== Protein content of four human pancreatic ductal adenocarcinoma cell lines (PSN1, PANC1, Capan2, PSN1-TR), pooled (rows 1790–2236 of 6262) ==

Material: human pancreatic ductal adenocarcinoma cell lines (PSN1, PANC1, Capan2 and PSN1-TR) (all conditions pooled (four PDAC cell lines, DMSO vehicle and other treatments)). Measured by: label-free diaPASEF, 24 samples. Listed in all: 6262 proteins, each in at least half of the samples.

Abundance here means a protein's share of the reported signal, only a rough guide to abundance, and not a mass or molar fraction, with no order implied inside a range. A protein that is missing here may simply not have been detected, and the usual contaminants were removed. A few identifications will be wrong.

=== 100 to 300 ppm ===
Gene,Description
ABCD1,ATP-binding cassette sub-family D member 1
ACTL6A,Actin-like protein 6A
ADNP,Activity-dependent neuroprotector homeobox protein
ALCAM,CD166 antigen
ALDH7A1,Alpha-aminoadipic semialdehyde dehydrogenase
ANK2,Ankyrin-2
AP2A1,AP-2 complex subunit alpha-1
ARFGEF2,Brefeldin A-inhibited guanine nucleotide-exchange protein 2
ARGLU1,Arginine and glutamate-rich protein 1
ARHGAP1,Rho GTPase-activating protein 1
ARID1A,AT-rich interactive domain-containing protein 1A
ASCC3,Activating signal cointegrator 1 complex subunit 3
ATP5IF1,"ATPase inhibitor, mitochondrial"
BAIAP2,BAR/IMD domain-containing adapter protein 2
BRD4,Bromodomain-containing protein 4
BYSL,Bystin
CASK,Peripheral plasma membrane protein CASK
CCNT1,Cyclin-T1
CDK5,Cyclin-dependent kinase 5
CEP290,Centrosomal protein of 290 kDa
CGN,Cingulin
CLIP1,CAP-Gly domain-containing linker protein 1
CLPTM1L,Lipid scramblase CLPTM1L
COX6C,Cytochrome c oxidase subunit 6C
CSDE1,Cold shock domain-containing protein E1
CTBP1,C-terminal-binding protein 1
CUL3,Cullin-3
DDX42,ATP-dependent RNA helicase DDX42
DDX52,Probable ATP-dependent RNA helicase DDX52
DDX54,ATP-dependent RNA helicase DDX54
DHX38,Pre-mRNA-splicing factor ATP-dependent RNA helicase PRP16
DOCK5,Dedicator of cytokinesis protein 5
EIPR1,EARP and GARP complex-interacting protein 1
EPS8L2,Epidermal growth factor receptor kinase substrate 8-like protein 2
EXOC4,Exocyst complex component 4
EXOSC1,Exosome complex component CSL4
FADD,FAS-associated death domain protein
FAM120C,Constitutive coactivator of PPAR-gamma-like protein 2
FHL1,Four and a half LIM domains protein 1
FMR1,Fragile X messenger ribonucleoprotein 1
GAPVD1,GTPase-activating protein and VPS9 domain-containing protein 1
GLA,Alpha-galactosidase A
GRB2,Growth factor receptor-bound protein 2
GSPT2,Eukaryotic peptide chain release factor GTP-binding subunit ERF3B
GTF2F1,General transcription factor IIF subunit 1
GYS1,"Glycogen [starch] synthase, muscle"
H6PD,GDH/6PGL endoplasmic bifunctional protein
HEATR1,HEAT repeat-containing protein 1
HECTD4,Probable E3 ubiquitin-protein ligase HECTD4
HMOX1,Heme oxygenase 1
HP1BP3,Heterochromatin protein 1-binding protein 3
ISG15,Ubiquitin-like protein ISG15
KMT2C,Histone-lysine N-methyltransferase 2C
KPNA3,Importin subunit alpha-4
LAMTOR1,Ragulator complex protein LAMTOR1
LCLAT1,Lysocardiolipin acyltransferase 1
LPIN3,Phosphatidate phosphatase LPIN3
LPP,Lipoma-preferred partner
LSS,Lanosterol synthase
MCCC2,"Methylcrotonoyl-CoA carboxylase beta chain, mitochondrial"
MCMBP,Mini-chromosome maintenance complex-binding protein
MCTS1,Malignant T-cell-amplified sequence 1
MDN1,Midasin
MGMT,Methylated-DNA--protein-cysteine methyltransferase
MIA3,Transport and Golgi organization protein 1 homolog
MNAT1,CDK-activating kinase assembly factor MAT1
MOB4,MOB-like protein phocein
MPHOSPH10,U3 small nucleolar ribonucleoprotein protein MPP10
MRPL3,Large ribosomal subunit protein uL3m
MRPL4,Large ribosomal subunit protein uL4m
MRPS27,Small ribosomal subunit protein mS27
MRTO4,mRNA turnover protein 4 homolog
MYH14,Myosin-14
NAT10,RNA cytidine acetyltransferase
NCBP1,Nuclear cap-binding protein subunit 1
NHP2,H/ACA ribonucleoprotein complex subunit 2
NME3,Nucleoside diphosphate kinase 3
NME7,Nucleoside diphosphate kinase homolog 7
NNT,"NAD(P) transhydrogenase, mitochondrial"
NOC3L,Nucleolar complex protein 3 homolog
NOL11,Nucleolar protein 11
NOP14,Nucleolar protein 14
NOSIP,Nitric oxide synthase-interacting protein
NRBP1,Nuclear receptor-binding protein
NUP88,Nuclear pore complex protein Nup88
NUP98,Nuclear pore complex protein Nup98-Nup96
OCIAD2,OCIA domain-containing protein 2
ODR4,Protein odr-4 homolog
PARN,Poly(A)-specific ribonuclease PARN
PARP14,Protein mono-ADP-ribosyltransferase PARP14
PAWR,PRKC apoptosis WT1 regulator protein
PCM1,Pericentriolar material 1 protein
PCYT2,Ethanolamine-phosphate cytidylyltransferase
PDLIM7,PDZ and LIM domain protein 7
PES1,Pescadillo homolog
PMVK,Phosphomevalonate kinase
POLR2B,DNA-directed RNA polymerase II subunit RPB2
POLR2E,"DNA-directed RNA polymerases I, II, and III subunit RPABC1"
PPP2R2A,Serine/threonine-protein phosphatase 2A 55 kDa regulatory subunit B alpha isoform
PQBP1,Polyglutamine-binding protein 1
PRKCI,Protein kinase C iota type
PRORP,Mitochondrial ribonuclease P catalytic subunit
PRPS1,Ribose-phosphate pyrophosphokinase 1
PRPS2,Ribose-phosphate pyrophosphokinase 2
PRPSAP1,Phosphoribosyl pyrophosphate synthase-associated protein 1
PSPC1,Paraspeckle component 1
PTGES2,Prostaglandin E synthase 2
PTPA,Serine/threonine-protein phosphatase 2A activator
PWP2,Periodic tryptophan protein 2 homolog
QDPR,Dihydropteridine reductase
RAB3GAP1,Rab3 GTPase-activating protein catalytic subunit
RALY,RNA-binding protein Raly
RAP1GDS1,Rap1 GTPase-GDP dissociation stimulator 1
RBMXL1,"RNA binding motif protein, X-linked-like-1"
RCN2,Reticulocalbin-2
RDH11,Retinol dehydrogenase 11
RELA,Transcription factor p65
RETSAT,"All-trans-retinol 13,14-reductase"
RPL24,Large ribosomal subunit protein eL24
RRS1,Ribosome biogenesis regulatory protein homolog
RTCA,RNA 3'-terminal phosphate cyclase
SART1,U4/U6.U5 tri-snRNP-associated protein 1
SCRIB,Protein scribble homolog
SEC16A,Protein transport protein Sec16A
SERPINB1,Leukocyte elastase inhibitor
SETD7,Histone-lysine N-methyltransferase SETD7
SLC25A24,Mitochondrial adenyl nucleotide antiporter SLC25A24
SMC2,Structural maintenance of chromosomes protein 2
SMS,Spermine synthase
SNRNP40,U5 small nuclear ribonucleoprotein 40 kDa protein
SNRPA,U1 small nuclear ribonucleoprotein A
SNRPGP15/SNRPG,Putative small nuclear ribonucleoprotein G-like protein 15
SNX4,Sorting nexin-4
SP100,Nuclear autoantigen Sp-100
SPTLC1,Serine palmitoyltransferase 1
STT3A,Dolichyl-diphosphooligosaccharide--protein glycosyltransferase subunit STT3A
STX6,Syntaxin-6
STXBP2,Syntaxin-binding protein 2
TBL2,Transducin beta-like protein 2
TMA16,Translation machinery-associated protein 16
TTN,Titin
TULP4,Tubby-related protein 4
UBE2N,Ubiquitin-conjugating enzyme E2 N
UBE2O,(E3-independent) E2 ubiquitin-conjugating enzyme
UBR7,Putative E3 ubiquitin-protein ligase UBR7
UNC13D,Protein unc-13 homolog D
USP9X,Ubiquitin carboxyl-terminal hydrolase 9X
UTP14A,U3 small nucleolar RNA-associated protein 14 homolog A
UTP18,U3 small nucleolar RNA-associated protein 18 homolog
VPS36,Vacuolar protein-sorting-associated protein 36
WDR33,pre-mRNA 3' end processing protein WDR33
XPO5,Exportin-5
YLPM1,YLP motif-containing protein 1
ZC3H15,Zinc finger CCCH domain-containing protein 15

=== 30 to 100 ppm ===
Gene,Description
AARSD1,Alanyl-tRNA editing protein Aarsd1
ABCB10,"ATP-binding cassette sub-family B member 10, mitochondrial"
ABI1,Abl interactor 1
ABRAXAS2,BRISC complex subunit Abraxas 2
ACTR1B,Beta-centractin
ADD1,Alpha-adducin
ADGRE5,Adhesion G protein-coupled receptor E5
ADPRS,ADP-ribosylhydrolase ARH3
AK1,Adenylate kinase isoenzyme 1
AKT1S1,Proline-rich AKT1 substrate 1
ALDH3A2,Aldehyde dehydrogenase family 3 member A2
ALG10/ALG10B,"Dol-P-Glc:Glc(2)Man(9)GlcNAc(2)-PP-Dol alpha-1,2-glucosyltransferase"
AMPD2,AMP deaminase 2
APIP,Methylthioribulose-1-phosphate dehydratase
ARF4,ADP-ribosylation factor 4
ARFGEF1,Brefeldin A-inhibited guanine nucleotide-exchange protein 1
ARFIP1,Arfaptin-1
ARR3,Arrestin-C
ARVCF,Splicing regulator ARVCF
ASL,Argininosuccinate lyase
AUP1,Lipid droplet-regulating VLDL assembly factor AUP1
BACC1,BPTF-associated chromatin complex component 1
BAK1,Bcl-2 homologous antagonist/killer
BBX,HMG box transcription factor BBX
BCAS2,Pre-mRNA-splicing factor SPF27
BIN1,Myc box-dependent-interacting protein 1
BRD3,Bromodomain-containing protein 3
BTAF1,TATA-binding protein-associated factor 172
C1orf52,UPF0690 protein C1orf52
CASP9,Caspase-9
CBL,E3 ubiquitin-protein ligase CBL
CCDC50,Coiled-coil domain-containing protein 50
CD9,CD9 antigen
CEP164,Centrosomal protein of 164 kDa
CEP170,Centrosomal protein of 170 kDa
CHERP,Calcium homeostasis endoplasmic reticulum protein
CKS1B,Cyclin-dependent kinases regulatory subunit 1
CLCC1,Chloride channel CLIC-like protein 1
CLGN,Calmegin
CLPB,Mitochondrial disaggregase
CLUH,Clustered mitochondria protein homolog
CMTR1,Cap-specific mRNA (nucleoside-2'-O-)-methyltransferase 1
CNGA2,Cyclic nucleotide-gated channel alpha-2
COASY,Bifunctional coenzyme A synthase
COMMD9,COMM domain-containing protein 9
COPS3,COP9 signalosome complex subunit 3
CPSF3,Cleavage and polyadenylation specificity factor subunit 3
CRAT,Carnitine O-acetyltransferase
CRIP2,Cysteine-rich protein 2
CRY1,Cryptochrome-1
CRYZ,Quinone oxidoreductase
CSNK2A2,Casein kinase II subunit alpha'
CTCF,Transcriptional repressor CTCF
CUL5,Cullin-5
DDX10,Probable ATP-dependent RNA helicase DDX10
DEK,Protein DEK
DHPS,Deoxyhypusine synthase
DHX36,ATP-dependent DNA/RNA helicase DHX36
DNAJC10,DnaJ homolog subfamily C member 10
DNAJC11,DnaJ homolog subfamily C member 11
DNAJC13,DnaJ homolog subfamily C member 13
DNAJC5,DnaJ homolog subfamily C member 5
DNAJC7,DnaJ homolog subfamily C member 7
DR1,Protein Dr1
DSP,Desmoplakin
DTD1,D-aminoacyl-tRNA deacylase 1
DUS3L,tRNA-dihydrouridine(47) synthase [NAD(P)(+)]-like
ECHDC1,Ethylmalonyl-CoA decarboxylase
EIF2A,Eukaryotic translation initiation factor 2A
EIF2B3,Translation initiation factor eIF2B subunit gamma
EMC7,Endoplasmic reticulum membrane protein complex subunit 7
ENO2,Gamma-enolase
EPS15,Epidermal growth factor receptor substrate 15
ERLIN1,Erlin-1
FAM114A2,Protein FAM114A2
FAM135A,Protein FAM135A
FKBP10,Peptidyl-prolyl cis-trans isomerase FKBP10
FKBP15,FK506-binding protein 15
FLAD1,FAD synthase
FMC1,Protein FMC1 homolog
FXN,"Frataxin, mitochondrial"
GBE1,"1,4-alpha-glucan-branching enzyme"
GFPT2,Glutamine--fructose-6-phosphate aminotransferase [isomerizing] 2
GIGYF2,GRB10-interacting GYF protein 2
GLT8D1,Glycosyltransferase 8 domain-containing protein 1
GLYR1,Cytokine-like nuclear factor N-PAC
GMPPA,Mannose-1-phosphate guanylyltransferase regulatory subunit alpha
GNL2,Nucleolar GTP-binding protein 2
GNL3,Guanine nucleotide-binding protein-like 3
GNS,N-acetylglucosamine-6-sulfatase
GOLGB1,Golgin subfamily B member 1
HEATR3,HEAT repeat-containing protein 3
HLA-C,"HLA class I histocompatibility antigen, C alpha chain"
HMBS,Porphobilinogen deaminase
HPGD,15-hydroxyprostaglandin dehydrogenase [NAD(+)]
HSDL2,Hydroxysteroid dehydrogenase-like protein 2
HSPA1L,Heat shock 70 kDa protein 1-like
HTT,Huntingtin
IDE,Insulin-degrading enzyme
IFI16,Gamma-interferon-inducible protein 16
ILKAP,Integrin-linked kinase-associated serine/threonine phosphatase 2C
IMP3,U3 small nucleolar ribonucleoprotein protein IMP3
IRAK4,Interleukin-1 receptor-associated kinase 4
IST1,IST1 homolog
ITGA6,Integrin alpha-6
KCNH2,Voltage-gated inwardly rectifying potassium channel KCNH2
KIF2C,Kinesin-like protein KIF2C
KIFBP,KIF-binding protein
KPNA1,Importin subunit alpha-5
LANCL1,Glutathione S-transferase LANCL1
LGALS3BP,Galectin-3-binding protein
LIG1,DNA ligase 1
LIMA1,LIM domain and actin-binding protein 1
LONP1,"Lon protease homolog, mitochondrial"
LRBA,Lipopolysaccharide-responsive and beige-like anchor protein
LRP5,Low-density lipoprotein receptor-related protein 5
LRRC40,Leucine-rich repeat-containing protein 40
LRRC42,Leucine-rich repeat-containing protein 42
LRRC8A,Volume-regulated anion channel subunit LRRC8A
LSM14A,Protein LSM14 homolog A
LTN1,E3 ubiquitin-protein ligase listerin
LYPLA2,Acyl-protein thioesterase 2
LYPLAL1,Lysophospholipase-like protein 1
MAOA,Amine oxidase [flavin-containing] A
MAPRE2,Microtubule-associated protein RP/EB family member 2
MED29,Mediator of RNA polymerase II transcription subunit 29
MFAP1,Microfibrillar-associated protein 1
MGST1,Microsomal glutathione S-transferase 1
MRPL11,Large ribosomal subunit protein uL11m
MRPL40,Large ribosomal subunit protein mL40
MRPL48,Large ribosomal subunit protein mL48
MRPS18A,Large ribosomal subunit protein mL66
MRPS34,Small ribosomal subunit protein mS34
MRPS7,Small ribosomal subunit protein uS7m
MRRF,"Ribosome-recycling factor, mitochondrial"
MT-ND5,NADH-ubiquinone oxidoreductase chain 5
MUC16,Mucin-16
MYO18A,Unconventional myosin-XVIIIa
NADSYN1,Glutamine-dependent NAD(+) synthetase
NAPG,Gamma-soluble NSF attachment protein
NDUFAF2,NADH dehydrogenase [ubiquinone] 1 alpha subcomplex assembly factor 2
NDUFS4,"NADH dehydrogenase [ubiquinone] iron-sulfur protein 4, mitochondrial"
NHERF2,Na(+)/H(+) exchange regulatory cofactor NHE-RF2
NKRF,NF-kappa-B-repressing factor
NPTN,Neuroplastin
NRDC,Nardilysin
NT5DC3,5'-nucleotidase domain-containing protein 3
NUP133,Nuclear pore complex protein Nup133
NUP153,Nuclear pore complex protein Nup153
NVL,Nuclear valosin-containing protein-like
OSBPL8,Oxysterol-binding protein-related protein 8
OSBPL9,Oxysterol-binding protein-related protein 9
PALM2AKAP2,PALM2-AKAP2 fusion protein
PAPOLA,Poly(A) polymerase alpha
PDS5B,Sister chromatid cohesion protein PDS5 homolog B
PELP1,"Proline-, glutamic acid- and leucine-rich protein 1"
PEPD,Xaa-Pro dipeptidase
PEX19,Peroxisomal biogenesis factor 19
PFDN1,Prefoldin subunit 1
PFDN5,Prefoldin subunit 5
PFN2,Profilin-2
PGRMC2,Membrane-associated progesterone receptor component 2
PIN4,Peptidyl-prolyl cis-trans isomerase NIMA-interacting 4
PITRM1,"Presequence protease, mitochondrial"
PKP3,Plakophilin-3
PLOD3,Multifunctional procollagen lysine hydroxylase and glycosyltransferase LH3
PLRG1,Pleiotropic regulator 1
POLR1C,DNA-directed RNA polymerases I and III subunit RPAC1
POLR2A,DNA-directed RNA polymerase II subunit RPB1
POLR2I,DNA-directed RNA polymerase II subunit RPB9
POP7,Ribonuclease P protein subunit p20
PPFIA1,Liprin-alpha-1
PPID,Peptidyl-prolyl cis-trans isomerase D
PPP1R7,Protein phosphatase 1 regulatory subunit 7
PPP2R5D,Serine/threonine-protein phosphatase 2A 56 kDa regulatory subunit delta isoform
PPP3CA,Protein phosphatase 3 catalytic subunit alpha
PRIM2,DNA primase large subunit
PRKAR1A,cAMP-dependent protein kinase type I-alpha regulatory subunit
PRMT3,Protein arginine N-methyltransferase 3
PRPF3,U4/U6 small nuclear ribonucleoprotein Prp3
PRPF31,U4/U6 small nuclear ribonucleoprotein Prp31
PRPF38B,Pre-mRNA-splicing factor 38B
PRSS1,Serine protease 1
PSMG1,Proteasome assembly chaperone 1
PTK2,Focal adhesion kinase 1
PTRHD1,Putative peptidyl-tRNA hydrolase PTRHD1
PURA,Transcriptional activator protein Pur-alpha
PURB,Transcriptional regulator protein Pur-beta
PUS7,Pseudouridylate synthase 7 homolog
QSOX2,Sulfhydryl oxidase 2
RAB18,Ras-related protein Rab-18
RAB1A,Ras-related protein Rab-1A
RAB2B,Ras-related protein Rab-2B
RAB8B,Ras-related protein Rab-8B
RBM10,RNA-binding protein 10
RCL1,RNA 3'-terminal phosphate cyclase-like protein
REEP5,Receptor expression-enhancing protein 5
REXO4,RNA exonuclease 4
RFC5,Replication factor C subunit 5
RIGI,Antiviral innate immune response receptor RIG-I
RMDN3,Regulator of microtubule dynamics protein 3
RNF114,E3 ubiquitin-protein ligase RNF114
RNF2,E3 ubiquitin-protein ligase RING2
RPF1,Ribosome production factor 1
RPL37,Large ribosomal subunit protein eL37
RPP30,Ribonuclease P protein subunit p30
RPRD2,Regulation of nuclear pre-mRNA domain-containing protein 2
RPS25,Small ribosomal subunit protein eS25
RPS6KA1,Ribosomal protein S6 kinase alpha-1
RRP1B,Ribosomal RNA processing protein 1 homolog B
RRP8,Ribosomal RNA-processing protein 8
RSF1,Remodeling and spacing factor 1
SACM1L,Phosphatidylinositol-3-phosphatase SAC1
SAFB,Scaffold attachment factor B1
SAFB2,Scaffold attachment factor B2
SAP18,Histone deacetylase complex subunit SAP18
SCARB2,Lysosome membrane protein 2
SCRN1,Secernin-1
SDF2,Stromal cell-derived factor 2
SEC24B,Protein transport protein Sec24B
SEPTIN6,Septin-6
SH3GL1,Endophilin-A2
SHTN1,Shootin-1
SIRT1,NAD-dependent protein deacetylase sirtuin-1
SLC25A1,"Tricarboxylate transport protein, mitochondrial"
SLC27A4,Long-chain fatty acid transport protein 4
SLC4A4,Electrogenic sodium bicarbonate cotransporter 1
SLC4A7,Sodium bicarbonate cotransporter 3
SLC5A6,Sodium-dependent multivitamin transporter
SMAD3,Mothers against decapentaplegic homolog 3
SMAP,Small acidic protein
SMG8,Nonsense-mediated mRNA decay factor SMG8
SNAP23,Synaptosomal-associated protein 23
SNX2,Sorting nexin-2
SNX27,Sorting nexin-27
SNX5,Sorting nexin-5
SON,Protein SON
SRM,Spermidine synthase
SSBP1,"Single-stranded DNA-binding protein, mitochondrial"
STAG2,Cohesin subunit SA-2
STAMBP,STAM-binding protein
STRADA,STE20-related kinase adapter protein alpha
STUB1,E3 ubiquitin-protein ligase CHIP
STXBP1,Syntaxin-binding protein 1
SYAP1,Synapse-associated protein 1
SYNJ2,Synaptojanin-2
TACC2,Transforming acidic coiled-coil-containing protein 2
TACO1,Translational activator of cytochrome c oxidase 1
TAF2,Transcription initiation factor TFIID subunit 2
TAX1BP3,Tax1-binding protein 3
TBC1D13,TBC1 domain family member 13
TCAF1,TRPM8 channel-associated factor 1
TGOLN2,Trans-Golgi network integral membrane protein 2
THADA,tRNA (32-2'-O)-methyltransferase regulator THADA
THOC7,THO complex subunit 7
THYN1,Thymocyte nuclear protein 1
TIA1,Cytotoxic granule associated RNA binding protein TIA1
TJP2,Tight junction protein 2
TMCO1,Calcium load-activated calcium channel
TP53BP1,TP53-binding protein 1
TPP1,Tripeptidyl-peptidase 1
TRIAP1,TP53-regulated inhibitor of apoptosis 1
TRIO,Triple functional domain protein
TRIP12,E3 ubiquitin-protein ligase TRIP12
TRIP13,Pachytene checkpoint protein 2 homolog
TUBG1,Tubulin gamma-1 chain
TUT7,Terminal uridylyltransferase 7
TYMP,Thymidine phosphorylase
UBA5,Ubiquitin-like modifier-activating enzyme 5
UBE2V2,Ubiquitin-conjugating enzyme E2 variant 2
UBE4A,Ubiquitin conjugation factor E4 A
UBFD1,Ubiquitin domain-containing protein UBFD1
UBLCP1,Ubiquitin-like domain-containing CTD phosphatase 1
UBQLN2,Ubiquilin-2
UBXN4,UBX domain-containing protein 4
UBXN7,UBX domain-containing protein 7
UCK2,Uridine-cytidine kinase 2
UFC1,Ubiquitin-fold modifier-conjugating enzyme 1
URI1,Unconventional prefoldin RPB5 interactor 1
USP24,Ubiquitin carboxyl-terminal hydrolase 24
USP47,Ubiquitin carboxyl-terminal hydrolase 47
VPS26A,Vacuolar protein sorting-associated protein 26A
VTA1,Vacuolar protein sorting-associated protein VTA1 homolog
WASHC2A,WASH complex subunit 2A
WDFY1,WD repeat and FYVE domain-containing protein 1
WDR70,WD repeat-containing protein 70
WDR89,WD repeat-containing protein 89
XPOT,Exportin-T
ZNF511,Zinc finger protein 511
ZNF593,Zinc finger protein 593
ZNF622,Cytoplasmic 60S subunit biogenesis factor ZNF622
ZNF638,Zinc finger protein 638
ZZEF1,Zinc finger ZZ-type and EF-hand domain-containing protein 1